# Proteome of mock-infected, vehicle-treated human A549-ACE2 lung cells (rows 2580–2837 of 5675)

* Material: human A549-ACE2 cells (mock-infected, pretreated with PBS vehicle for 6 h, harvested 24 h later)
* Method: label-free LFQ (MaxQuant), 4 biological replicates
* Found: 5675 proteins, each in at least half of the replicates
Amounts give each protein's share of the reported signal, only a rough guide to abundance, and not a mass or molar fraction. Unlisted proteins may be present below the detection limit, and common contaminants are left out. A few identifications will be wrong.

2580. CCDC22, Coiled-coil domain-containing protein 22 — 50 ppm
2581. LPCAT1, Lysophosphatidylcholine acyltransferase 1 — 50 ppm
2582. POLR1D, DNA-directed RNA polymerases I and III subunit RPAC2 — 50 ppm
2583. XPO5, Exportin-5 — 50 ppm
2584. TIMMDC1, Complex I assembly factor TIMMDC1, mitochondrial — 50 ppm
2585. P4HA2, Prolyl 4-hydroxylase subunit alpha-2 — 50 ppm
2586. SLC1A4, Neutral amino acid transporter A — 50 ppm
2587. ISOC1, Isochorismatase domain-containing protein 1 — 50 ppm
2588. MRPL42, Large ribosomal subunit protein mL42 — 50 ppm
2589. ABHD11, sn-1-specific diacylglycerol lipase ABHD11 — 50 ppm
2590. IGF2BP2, Insulin-like growth factor 2 mRNA-binding protein 2 — 50 ppm, seen in 3 of 4
2591. QSOX2, Sulfhydryl oxidase 2 — 50 ppm
2592. RRP1B, Ribosomal RNA processing protein 1 homolog B — 50 ppm
2593. NFKB2, Nuclear factor NF-kappa-B p100 subunit — 50 ppm
2594. MYEF2, Myelin expression factor 2 — 50 ppm
2595. CNOT1, CCR4-NOT transcription complex subunit 1 — 50 ppm
2596. TGOLN2, Trans-Golgi network integral membrane protein 2 — 50 ppm
2597. DNAJC10, DnaJ homolog subfamily C member 10 — 50 ppm
2598. RBM28, RNA-binding protein 28 — 50 ppm
2599. THOC5, THO complex subunit 5 — 50 ppm
2600. PEF1, Peflin — 50 ppm
2601. PRKAR2A, cAMP-dependent protein kinase type II-alpha regulatory subunit — 50 ppm
2602. GATM, Glycine amidinotransferase, mitochondrial — 50 ppm
2603. RETREG3, Reticulophagy regulator 3 — 50 ppm
2604. PRKAB1, 5'-AMP-activated protein kinase subunit beta-1 — 49 ppm
2605. GTF2E1, General transcription factor IIE subunit 1 — 49 ppm
2606. NAA38, N-alpha-acetyltransferase 38, NatC auxiliary subunit — 49 ppm
2607. MRPS24, Small ribosomal subunit protein uS3m — 49 ppm
2608. EXOSC3, Exosome complex component RRP40 — 49 ppm
2609. ZNF579, Zinc finger protein 579 — 49 ppm
2610. SH3GLB2, Endophilin-B2 — 49 ppm
2611. PALS2, Protein PALS2 — 49 ppm
2612. ANAPC1, Anaphase-promoting complex subunit 1 — 49 ppm
2613. PAAF1, Proteasomal ATPase-associated factor 1 — 49 ppm
2614. PRPF31, U4/U6 small nuclear ribonucleoprotein Prp31 — 49 ppm
2615. MFGE8, Lactadherin — 49 ppm
2616. MXRA7, Matrix-remodeling-associated protein 7 — 49 ppm
2617. ANKHD1, Ankyrin repeat and KH domain-containing protein 1 — 49 ppm
2618. SERF2, Small EDRK-rich factor 2 — 49 ppm
2619. POLE3, DNA polymerase epsilon subunit 3 — 49 ppm
2620. CTSC, Dipeptidyl peptidase 1 — 49 ppm
2621. TSG101, Tumor susceptibility gene 101 protein — 49 ppm
2622. SLC35A4, SLC35A4 upstream open reading frame protein — 49 ppm
2623. DCAF13, DDB1- and CUL4-associated factor 13 — 49 ppm
2624. TBC1D5, TBC1 domain family member 5 — 49 ppm
2625. SGPL1, Sphingosine-1-phosphate lyase 1 — 49 ppm
2626. COQ8B, Atypical kinase COQ8B, mitochondrial — 49 ppm
2627. USP10, Ubiquitin carboxyl-terminal hydrolase 10 — 49 ppm
2628. FOXK1, Forkhead box protein K1 — 49 ppm
2629. POLG, DNA polymerase subunit gamma-1 — 49 ppm
2630. SUPT4H1, Transcription elongation factor SPT4 — 49 ppm
2631. SPAG1, Sperm-associated antigen 1 — 49 ppm
2632. ORC6, Origin recognition complex subunit 6 — 49 ppm
2633. PPP1R12A, Protein phosphatase 1 regulatory subunit 12A — 49 ppm
2634. CFDP1, Craniofacial development protein 1 — 49 ppm
2635. YTHDF2, YTH domain-containing family protein 2 — 49 ppm
2636. NAE1, NEDD8-activating enzyme E1 regulatory subunit — 48 ppm
2637. NR3C1, Glucocorticoid receptor — 48 ppm
2638. DPF2, Zinc finger protein ubi-d4 — 48 ppm
2639. ELP1, Elongator complex protein 1 — 48 ppm
2640. CLEC16A, Protein CLEC16A — 48 ppm, seen in 3 of 4
2641. PCLAF, PCNA-associated factor — 48 ppm
2642. RHOB, Rho-related GTP-binding protein RhoB — 48 ppm
2643. RRAGA/RRAGB, Ras-related GTP-binding protein A — 48 ppm
2644. MTHFD1L, Monofunctional C1-tetrahydrofolate synthase, mitochondrial — 48 ppm
2645. IRF3, Interferon regulatory factor 3 — 48 ppm
2646. AKT2, RAC-beta serine/threonine-protein kinase — 48 ppm
2647. TAPBP, Tapasin — 48 ppm
2648. ARMT1, Damage-control phosphatase ARMT1 — 48 ppm
2649. SNX27, Sorting nexin-27 — 48 ppm
2650. GPKOW, G-patch domain and KOW motifs-containing protein — 48 ppm
2651. NFS1, Cysteine desulfurase — 48 ppm
2652. NDUFB7, NADH dehydrogenase [ubiquinone] 1 beta subcomplex subunit 7 — 48 ppm
2653. RAPH1, Ras-associated and pleckstrin homology domains-containing protein 1 — 48 ppm
2654. TRAPPC3, Trafficking protein particle complex subunit 3 — 48 ppm
2655. UXS1, UDP-glucuronic acid decarboxylase 1 — 48 ppm
2656. MIPEP, Mitochondrial intermediate peptidase — 48 ppm
2657. MT-ATP8, ATP synthase F(0) complex subunit 8 — 48 ppm
2658. PPIH, Peptidyl-prolyl cis-trans isomerase H — 48 ppm
2659. RRS1, Ribosome biogenesis regulatory protein homolog — 48 ppm
2660. SEPTIN8, Septin-8 — 48 ppm
2661. CRTAP, Cartilage-associated protein — 48 ppm
2662. THEM6, Protein THEM6 — 48 ppm
2663. ARGLU1, Arginine and glutamate-rich protein 1 — 48 ppm
2664. CLASP1, CLIP-associating protein 1 — 48 ppm
2665. NOSIP, Nitric oxide synthase-interacting protein — 48 ppm
2666. GEMIN6, Gem-associated protein 6 — 48 ppm
2667. MRPL16, Large ribosomal subunit protein uL16m — 48 ppm
2668. SRA1, Steroid receptor RNA activator 1 — 48 ppm
2669. RPS6KB1, Ribosomal protein S6 kinase beta-1 — 48 ppm
2670. DNAJB12, DnaJ homolog subfamily B member 12 — 48 ppm
2671. MPI, Mannose-6-phosphate isomerase — 48 ppm
2672. RBM22, Pre-mRNA-splicing factor RBM22 — 48 ppm
2673. CISD1, CDGSH iron-sulfur domain-containing protein 1 — 48 ppm
2674. MRPS17, Small ribosomal subunit protein uS17m — 47 ppm
2675. XPOT, Exportin-T — 47 ppm
2676. FBXO22, F-box only protein 22 — 47 ppm
2677. RGS10, Regulator of G-protein signaling 10 — 47 ppm
2678. FECH, Ferrochelatase, mitochondrial — 47 ppm
2679. CDKN2AIPNL, CDKN2AIP N-terminal-like protein — 47 ppm
2680. GRID2, Glutamate receptor ionotropic, delta-2 — 47 ppm, seen in 2 of 4
2681. WASHC4, WASH complex subunit 4 — 47 ppm
2682. YIF1A, Protein YIF1A — 47 ppm
2683. PAF1, RNA polymerase II-associated factor 1 homolog — 47 ppm
2684. MRPS25, Small ribosomal subunit protein mS25 — 47 ppm
2685. SUSD2, Sushi domain-containing protein 2 — 47 ppm
2686. NECTIN2, Nectin-2 — 47 ppm
2687. IBTK, Inhibitor of Bruton tyrosine kinase — 47 ppm
2688. QKI, KH domain-containing RNA-binding protein QKI — 47 ppm
2689. DHX37, Probable ATP-dependent RNA helicase DHX37 — 47 ppm
2690. VPS25, Vacuolar protein-sorting-associated protein 25 — 47 ppm
2691. FAHD2A/FAHD2B, Oxaloacetate tautomerase FAHD2A, mitochondrial — 47 ppm
2692. SZRD1, SUZ RNA-binding domain-containing — 47 ppm
2693. MRPL48, Large ribosomal subunit protein mL48 — 47 ppm
2694. LEO1, RNA polymerase-associated protein LEO1 — 47 ppm
2695. NUP54, Nucleoporin p54 — 47 ppm
2696. CMC2, COX assembly mitochondrial protein 2 homolog — 47 ppm
2697. SLC27A2, Long-chain fatty acid transport protein 2 — 47 ppm
2698. JAK1, Tyrosine-protein kinase JAK1 — 47 ppm
2699. ASB9, Ankyrin repeat and SOCS box protein 9 — 47 ppm
2700. MAIP1, m-AAA protease-interacting protein 1, mitochondrial — 47 ppm
2701. CD46, Membrane cofactor protein — 47 ppm
2702. MRPS18B, Small ribosomal subunit protein mS40 — 47 ppm
2703. SLC33A1, Acetyl-coenzyme A transporter 1 — 47 ppm
2704. HERC2, E3 ubiquitin-protein ligase HERC2 — 47 ppm
2705. ANAPC7, Anaphase-promoting complex subunit 7 — 47 ppm
2706. ARRB1, Beta-arrestin-1 — 47 ppm
2707. RAF1, RAF proto-oncogene serine/threonine-protein kinase — 47 ppm
2708. CD320, CD320 antigen — 47 ppm
2709. CMAS, N-acylneuraminate cytidylyltransferase — 47 ppm
2710. SACM1L, Phosphatidylinositol-3-phosphatase SAC1 — 47 ppm
2711. RAB13, Ras-related protein Rab-13 — 47 ppm
2712. ITGB4, Integrin beta-4 — 47 ppm
2713. RRP15, RRP15-like protein — 47 ppm
2714. GPAA1, GPI-anchor transamidase component GPAA1 — 47 ppm
2715. BCL2L13, Bcl-2-like protein 13 — 47 ppm
2716. SEMA4B, Semaphorin-4B — 47 ppm
2717. COMMD5, COMM domain-containing protein 5 — 47 ppm
2718. GINS4, DNA replication complex GINS protein SLD5 — 47 ppm
2719. SETD7, Histone-lysine N-methyltransferase SETD7 — 47 ppm
2720. GALNT7, N-acetylgalactosaminyltransferase 7 — 47 ppm
2721. ATP13A1, Endoplasmic reticulum transmembrane helix translocase — 46 ppm
2722. GOLGA2, Golgin subfamily A member 2 — 46 ppm
2723. PRXL2A, Peroxiredoxin-like 2A — 46 ppm
2724. CTR9, RNA polymerase-associated protein CTR9 homolog — 46 ppm
2725. SLC7A6, Y+L amino acid transporter 2 — 46 ppm
2726. IKBKG, NF-kappa-B essential modulator — 46 ppm
2727. POLR2C, DNA-directed RNA polymerase II subunit RPB3 — 46 ppm
2728. ACADSB, Short/branched chain specific acyl-CoA dehydrogenase, mitochondrial — 46 ppm
2729. PNPLA6, Patatin-like phospholipase domain-containing protein 6 — 46 ppm
2730. DVL2, Segment polarity protein dishevelled homolog DVL-2 — 46 ppm
2731. NUP37, Nucleoporin Nup37 — 46 ppm
2732. PIGS, GPI-anchor transamidase component PIGS — 46 ppm
2733. RHPN2, Rhophilin-2 — 46 ppm
2734. ROCK1, Rho-associated protein kinase 1 — 46 ppm
2735. GOSR1, Golgi SNAP receptor complex member 1 — 46 ppm
2736. TMEM245, Transmembrane protein 245 — 46 ppm
2737. NOP10, H/ACA ribonucleoprotein complex subunit 3 — 46 ppm
2738. SPAG7, Sperm-associated antigen 7 — 46 ppm
2739. PREB, Guanine nucleotide-exchange factor SEC12 — 46 ppm
2740. CHCHD5, Coiled-coil-helix-coiled-coil-helix domain-containing protein 5 — 46 ppm
2741. CHMP5, Charged multivesicular body protein 5 — 46 ppm
2742. SCFD2, Sec1 family domain-containing protein 2 — 46 ppm
2743. LRP12, Low-density lipoprotein receptor-related protein 12 — 46 ppm
2744. MRPL24, Large ribosomal subunit protein uL24m — 46 ppm
2745. MCMBP, Mini-chromosome maintenance complex-binding protein — 46 ppm
2746. RNF13, E3 ubiquitin-protein ligase RNF13 — 46 ppm
2747. TACC1, Transforming acidic coiled-coil-containing protein 1 — 46 ppm
2748. CNPY3, Protein canopy homolog 3 — 46 ppm
2749. PMPCB, Mitochondrial-processing peptidase subunit beta — 46 ppm
2750. VTI1B, Vesicle transport through interaction with t-SNAREs homolog 1B — 46 ppm
2751. RNASEH2A, Ribonuclease H2 subunit A — 46 ppm
2752. PDE12, 2',5'-phosphodiesterase 12 — 46 ppm
2753. EXOSC9, Exosome complex component RRP45 — 46 ppm
2754. GTF2F2, General transcription factor IIF subunit 2 — 46 ppm
2755. PBDC1, Protein PBDC1 — 46 ppm
2756. CETN2, Centrin-2 — 46 ppm
2757. TAP2, Antigen peptide transporter 2 — 46 ppm
2758. BLOC1S2, Biogenesis of lysosome-related organelles complex 1 subunit 2 — 46 ppm
2759. UBL7, Ubiquitin-like protein 7 — 45 ppm
2760. AAMP, Angio-associated migratory cell protein — 45 ppm
2761. TIMM29, Mitochondrial import inner membrane translocase subunit Tim29 — 45 ppm
2762. NXF1, Nuclear RNA export factor 1 — 45 ppm
2763. FASTKD2, FAST kinase domain-containing protein 2, mitochondrial — 45 ppm
2764. TMBIM1, Protein lifeguard 3 — 45 ppm
2765. ILVBL, 2-hydroxyacyl-CoA lyase 2 — 45 ppm
2766. DDX20, Probable ATP-dependent RNA helicase DDX20 — 45 ppm
2767. SLC4A7, Sodium bicarbonate cotransporter 3 — 45 ppm
2768. DHX30, ATP-dependent RNA helicase DHX30 — 45 ppm
2769. SMARCE1, SWI/SNF-related matrix-associated actin-dependent regulator of chromatin subfamily E member 1 — 45 ppm
2770. OSTF1, Osteoclast-stimulating factor 1 — 45 ppm
2771. AGO2, Protein argonaute-2 — 45 ppm
2772. ARFGAP2, ADP-ribosylation factor GTPase-activating protein 2 — 45 ppm
2773. ACSL4, Long-chain-fatty-acid--CoA ligase 4 — 45 ppm
2774. POMP, Proteasome maturation protein — 45 ppm
2775. ALG13, UDP-N-acetylglucosamine transferase subunit ALG13 — 45 ppm
2776. TPP2, Tripeptidyl-peptidase 2 — 45 ppm
2777. TMEM126A, Transmembrane protein 126A — 45 ppm
2778. VTA1, Vacuolar protein sorting-associated protein VTA1 homolog — 45 ppm
2779. ATP5ME, ATP synthase F(0) complex subunit e, mitochondrial — 45 ppm
2780. CLPTM1L, Lipid scramblase CLPTM1L — 45 ppm
2781. GTF3C5, General transcription factor 3C polypeptide 5 — 45 ppm
2782. ERF, ETS domain-containing transcription factor ERF — 45 ppm
2783. PPM1B, Protein phosphatase 1B — 45 ppm
2784. ZC3HAV1L, Zinc finger CCCH-type antiviral protein 1-like — 45 ppm
2785. RNF20, E3 ubiquitin-protein ligase BRE1A — 45 ppm
2786. TSSC4, U5 small nuclear ribonucleoprotein TSSC4 — 45 ppm
2787. LRP6, Low-density lipoprotein receptor-related protein 6 — 45 ppm
2788. SMAP1, Stromal membrane-associated protein 1 — 45 ppm
2789. PPP1CC, Serine/threonine-protein phosphatase PP1-gamma catalytic subunit — 45 ppm
2790. CYP2S1, Cytochrome P450 2S1 — 45 ppm
2791. DPM3, Dolichol-phosphate mannosyltransferase subunit 3 — 45 ppm
2792. GSTZ1, Maleylacetoacetate isomerase — 45 ppm, seen in 3 of 4
2793. OSGEP, tRNA N6-adenosine threonylcarbamoyltransferase — 45 ppm
2794. GAPVD1, GTPase-activating protein and VPS9 domain-containing protein 1 — 45 ppm
2795. BET1, BET1 homolog — 45 ppm
2796. NDE1, Nuclear distribution protein nudE homolog 1 — 45 ppm
2797. DOHH, Deoxyhypusine hydroxylase — 44 ppm
2798. POP1, Ribonucleases P/MRP protein subunit POP1 — 44 ppm
2799. PTTG1IP, Pituitary tumor-transforming gene 1 protein-interacting protein — 44 ppm
2800. PLXNB2, Plexin-B2 — 44 ppm
2801. CSK, Tyrosine-protein kinase CSK — 44 ppm
2802. CYB5R1, NADH-cytochrome b5 reductase 1 — 44 ppm
2803. MRPL58, Large ribosomal subunit protein mL62 — 44 ppm
2804. PRP4K, Serine/threonine-protein kinase PRP4 homolog — 44 ppm
2805. STK26, Serine/threonine-protein kinase 26 — 44 ppm
2806. PPP6C, Serine/threonine-protein phosphatase 6 catalytic subunit — 44 ppm
2807. NGDN, Neuroguidin — 44 ppm
2808. RBBP5, Retinoblastoma-binding protein 5 — 44 ppm
2809. TEX264, Testis-expressed protein 264 — 44 ppm
2810. PIP4K2B, Phosphatidylinositol 5-phosphate 4-kinase type-2 beta — 44 ppm
2811. FERMT2, Fermitin family homolog 2 — 44 ppm
2812. GNA11, Guanine nucleotide-binding protein subunit alpha-11 — 44 ppm
2813. SMARCD2, SWI/SNF-related matrix-associated actin-dependent regulator of chromatin subfamily D member 2 — 44 ppm
2814. GTF3C1, General transcription factor 3C polypeptide 1 — 44 ppm
2815. TP53I11, Tumor protein p53-inducible protein 11 — 44 ppm
2816. PSMG1, Proteasome assembly chaperone 1 — 44 ppm
2817. PUM2, Pumilio homolog 2 — 44 ppm
2818. EXOSC1, Exosome complex component CSL4 — 44 ppm
2819. PPP1R8, Nuclear inhibitor of protein phosphatase 1 — 44 ppm
2820. CTNNBL1, Beta-catenin-like protein 1 — 44 ppm
2821. CNTN1, Contactin-1 — 44 ppm
2822. FCHO2, F-BAR domain only protein 2 — 44 ppm
2823. TMEM165, Putative divalent cation/proton antiporter TMEM165 — 44 ppm
2824. SERPINB9, Serpin B9 — 44 ppm
2825. RAD23A, UV excision repair protein RAD23 homolog A — 44 ppm
2826. CD109, CD109 antigen — 44 ppm
2827. MED29, Mediator of RNA polymerase II transcription subunit 29 — 44 ppm
2828. PCYT1A, Choline-phosphate cytidylyltransferase A — 44 ppm
2829. MEPCE, 7SK snRNA methylphosphate capping enzyme — 44 ppm
2830. ITPR3, Inositol 1,4,5-trisphosphate-gated calcium channel ITPR3 — 44 ppm
2831. ATXN10, Ataxin-10 — 44 ppm
2832. CUTC, Copper homeostasis protein cutC homolog — 44 ppm
2833. TMX4, Thioredoxin-related transmembrane protein 4 — 44 ppm
2834. CDC34, Ubiquitin-conjugating enzyme E2 R1 — 44 ppm
2835. TNIP1, TNFAIP3-interacting protein 1 — 44 ppm
2836. RBBP6, E3 ubiquitin-protein ligase RBBP6 — 44 ppm
2837. NUDT9, ADP-ribose pyrophosphatase, mitochondrial — 44 ppm